**PG 34:3**

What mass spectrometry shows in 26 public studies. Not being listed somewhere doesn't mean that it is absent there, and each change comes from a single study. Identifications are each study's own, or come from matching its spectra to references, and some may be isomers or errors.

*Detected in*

- liver (Mus musculus) [5 studies]
- skeletal muscle (Mus musculus) [3 studies]
- kidney (Mus musculus) [2 studies]
- sciatic nerve (Mus musculus) [2 studies]
- eggs (Aedes albopictus) [1 study]
- leaf (Arabidopsis thaliana) [1 study]
- root (Arabidopsis thaliana) [1 study]
- head (Drosophila melanogaster) [1 study]
- Huh7 cells (Homo sapiens) [1 study]
- Huh-7 Lok cells (Homo sapiens) [1 study]
- GSC 8-11 cells (Homo sapiens) [1 study]
- BT-549 cells (Homo sapiens) [1 study]
- hepatocytes (Homo sapiens) [1 study]
- brain organoids (Homo sapiens) [1 study]
- blood plasma (Mus musculus) [1 study]
- retina (Mus musculus) [1 study]
- dorsal root ganglion (Mus musculus) [1 study]
- epididymal adipose tissue (Mus musculus) [1 study]
- cerebral cortex (Mus musculus) [1 study]
- RAW264.7 cells (Mus musculus) [1 study]
- CH12 cells (Mus musculus) [1 study]
- Neuro2A cells (Mus musculus) [1 study]
- heart (Mus musculus) [1 study]
- cultured cells (Streptococcus pyogenes) [1 study]

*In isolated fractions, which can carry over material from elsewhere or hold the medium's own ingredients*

- RAW264.7 cells, dense microsomes (Mus musculus) [1 study]
- RAW264.7 cells, plasma membrane (Mus musculus) [1 study]
- skeletal muscle, mitochondria (Mus musculus) [1 study]

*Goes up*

- human BT-549 breast cancer cells | eleostearic acid (25 µM, 8 h) vs vehicle, both with non-targeting siRNA | 3.2× (n=3)
- human BT-549 breast cancer cells | eleostearic acid (25 µM, 8 h) vs vehicle, both with ACSL1 siRNA | 2.9× (n=3)
- heart of 75-day-old mice | CHCHD10 S55L mutant vs wild type, both on control diet | 9× (n=8)

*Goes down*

- human iPSC-derived brain organoids | PTEN and TP53 knockout vs wild type, both 1 month old | 2.3× (n=5)
- human BT-549 breast cancer cells | ACSL1 siRNA vs non-targeting siRNA, both with vehicle | 1.6× (n=3)
- Streptococcus pyogenes M28PF1 cultures in THY medium | FabT mutant vs wild type, grown in THY | 4.3× (n=4)
- heart of 75-day-old mice | high fat diet vs control diet, in CHCHD10 S55L heterozygous mice | 5× (n=8)
- liver of adult male C57BL/6JRcc mice | high-fat diet vs control diet after lactation, control diet from mother and during lactation | 2.9× (n=3)